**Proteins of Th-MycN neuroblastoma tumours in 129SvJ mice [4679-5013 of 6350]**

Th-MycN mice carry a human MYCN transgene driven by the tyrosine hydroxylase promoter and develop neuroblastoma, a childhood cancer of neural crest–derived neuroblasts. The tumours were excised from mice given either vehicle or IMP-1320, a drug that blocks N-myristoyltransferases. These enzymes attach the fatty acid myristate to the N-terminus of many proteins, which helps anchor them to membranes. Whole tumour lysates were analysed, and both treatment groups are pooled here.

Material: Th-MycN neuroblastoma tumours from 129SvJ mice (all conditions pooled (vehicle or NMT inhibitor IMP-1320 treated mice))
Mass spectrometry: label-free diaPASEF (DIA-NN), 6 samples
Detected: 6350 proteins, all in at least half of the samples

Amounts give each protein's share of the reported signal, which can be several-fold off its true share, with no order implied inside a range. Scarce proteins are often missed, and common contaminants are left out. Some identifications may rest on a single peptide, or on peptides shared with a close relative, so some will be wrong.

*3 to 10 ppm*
Abi3
Ace
Actr3b
Adarb1
Agk
Agpat3
Ahdc1
Ahi1
Anapc7
Ankrd2
Apba1
Apobec2
Apobr
Aptx
Arglu1
Ark2n
Arl8a
Armcx2
Armcx3
Ascc3
Aspn
Atat1
Atm
Atp8a1
Aurkb
Birc2
Cacnb1
Calcoco1
Cand2
Carmil2
Casp2
Casp9
Ccdc137
Ccdc174
Ccdc97
Ccnh
Ccnt1
Cdca5
Cenph
Cit
Ckap2
Cmss1
Cnksr2
Cnot9
Coa6
Coil
Commd4
Commd8
Cpt1a
Crcp
Crppa
Crtc2
Ctbs
Cwc22
Cyb5r1
Cybb
Dbndd2
Ddx24
Degs1
Desi1
Dgkz
Dglucy
Dnajc11
Dnajc5
Doc2a
Dock2
Dvl2
Ebf3
Efs
Eif2ak2
Eif4enif1
Endod1
Engase
Ephx1
Epx
Erbin
Ero1b
Esyt2
Eya3
F11r
F9
Fam3c
Fbxo38
Fbxw11
Fbxw8
Fem1b
Fgr
Flad1
Fnbp1l
Focad
Frmd4a
Gab1
Ganc
Gbp7
Gdap2
Gemin7
Gga2
Git1
Golm1
Gosr2
Gpatch8
Gpc6
Grk3
Gstm7
Gtdc1
Gtf2e2
Gtf2h4
Gtf3c1
Gtf3c5
H2-Ab1
H2-K1
Hccs
Hectd1
Hectd3
Hgd
Hid1
Hint3
Ifit1
Ift22
Iftap
Igkv9-120
Il1rn
Inpp5b
Irgq
Itch
Itga6
Itgav
Kat7
Kbtbd8
Kcnab1
Kct2
Kctd3
Keg1
Kif13a
Klf13
Klhl22
Klhl41
L2hgdh
Lactb
Ldah
Lemd2
Limd2
Lmo1/Lmo3
Lmod1
Lnpk
Lrch2
Lyrm7
Mafg
Man2a2
Mau2
Mbnl1
Mbnl2
Mcrip2
Med16
Med26
Mfap1a/Mfap1b
Mical3
Mmab
Mnt
Mpeg1
Mpped2
Mrps18b
Msantd2
Msrb3
Mtarc2
Mterf4
Mtfr1l
Mtif3
Mtrr
Myc
Mycbp
Myo9b
Naa38
Natd1
Ncoa2
Nek9
Nkap
Nme6
Nol11
Nol12
Nol8
Nop10
Nrbf2
Nsd3
Nt5dc1
Nudt7
Numb
Nup160
Obi1
Os9
Otud5
Oxa1l
P01637, Ig kappa chain V-V region T1
P01843, Ig lambda-1 chain C region
P33monox
P3h1
Paat
Pacsin1
Pak4
Pcm1
Pdzd8
Peg3
Pfkfb2
Pgbd5
Phkb
Phyhd1
Pigs
Pik3ca
Pja2
Pla2g7
Plac8
Plcl2
Polr1f
Polr3c
Polr3g
Ppfia3
Ppig
Ppil2
Ppm1h
Prdm15
Prkcd
Prkce
Proz
Ptgfrn
Ptk2b
Ptprn2
Q80X32, UPF0461 protein C5orf24 homolog
Q922M7, Ashwin
Q9D9H8, Mitochondrial protein C2orf69 homolog
Rab33b
Rabepk
Rad51
Radx
Rasa3
Rbks
Rbm15b
Rbm4b
Relch
Rnf213
Rngtt
Sarm1
Scyl2
Sec11a
Sec24a
Selenoo
Selenot
Sema4b
Sergef
Setdb1
Sgce
Sgip1
Sh3bp1
Sh3d19
Slc25a25
Slc25a33
Slc2a3
Slc38a4
Smim20
Smyd3
Snx17
Sparcl1
Spdl1
Spp1
Srgap2
Stag2
Stk10
Stk38l
Stx1a
Stx4
Suds3
Sugp2
Synpo
Taok2
Tax1bp1
Tbl2
Tceal1
Tfe3
Tgfb1i1
Thap11
Themis2
Timm10b
Timm22
Timm29
Tinagl1
Tjp2
Tlk1
Tm9sf3
Tmem123
Tmem150c
Tmem230
Tmem263
Tmf1
Tmlhe
Tnrc6a
Tns3
Tor1b
Traf2
Trim26
Trim27
Tsc22d4
Tstd3
Ttk
Tube1
Tubgcp2
Txnrd3
Tyw5
Ube3d
Ube4b
Ubxn4
Ubxn6
Uqcc3
Usp12
Usp16
Usp22
Utp14a
Utp18
Utp25
Vamp4
Vps35l
Vwa1
Wapl
Washc4
Wdr45
Wdr55
Wdr75
Wdsub1
Yap1
Zc3hav1l
Zcchc4
Zfand5
Znf219
Znf330
Znf532
Znhit1
Zw10